yhhW Quercetin 2,3-dioxygenase in Escherichia coli

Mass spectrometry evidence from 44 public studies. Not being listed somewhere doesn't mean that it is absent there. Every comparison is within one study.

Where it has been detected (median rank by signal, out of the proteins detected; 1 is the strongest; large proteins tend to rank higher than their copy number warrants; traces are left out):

  biofilm	rank 890 of 2100 (2 studies, 780 to 990)
  cultured cells (Escherichia coli with Escherichia phage hildybeyeler)	rank 960 of 2400 (1 study)
  cultured cells	rank 1000 of 2000 (37 studies, middle half 730 to 1200)
  cultured cells (Escherichia coli with Escherichia virus T7)	rank 1600 of 2700 (1 study)

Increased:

  Escherichia coli K-12 DH5α cells grown in M9LB medium; early stationary phase vs exponential phase: 1.4× (n=3)
  Escherichia coli K-12 MG1655 cultures; 5x rnpA49 amplification vs rnpA49 parent, both at 30 C: 1.5× (n=2)

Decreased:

  Escherichia coli K-12 cells growing in LB; 90 min outgrowth vs stationary phase (0 min): 6.5× (n=2)
  Escherichia coli K-12 MG1655 cells grown in Gutnick minimal medium and nitrogen-starved for 24 h; sdsR deletion vs wild type: 1.3× (n=3)
  Escherichia coli K-12 MG1655 cells grown in Gutnick minimal medium and nitrogen-starved for 24 h; hfq deletion vs wild type: 1.3× (n=3)
  Escherichia coli BW25113 cells grown anaerobically in LB with nitrate; tusA deletion vs wild type: 1.6× (n=3)
  engineered formatotrophic Escherichia coli K4 strains carrying the mevalonate pathway plasmid; K4M* strain vs K4e parental strain, during mevalonate production: 1.9× (n=4)
  engineered formatotrophic Escherichia coli K4 strains carrying the mevalonate pathway plasmid; evolved K4Me1 vs K4e parental strain, during mevalonate production: 1.6× (n=4)
  engineered formatotrophic Escherichia coli K4 strains carrying the mevalonate pathway plasmid; evolved K4Me2 vs K4e parental strain, during mevalonate production: 2.6× (n=4)
  engineered formatotrophic Escherichia coli K4 strains; evolved K4Me2 vs K4e parental strain: 2.1× (n=3)
  Escherichia coli cells grown in M9 minimal medium; glucose plus casamino acids vs glucose only, strain LY177: 1.7× (n=3)

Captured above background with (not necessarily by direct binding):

  pull-downs from Escherichia coli MG1655 lysate with immobilized DXPS-ABP 1 adducts; DXPS-ABP 1 adduct pull-down vs biotin control: 5.2× (n=3, technical repeats)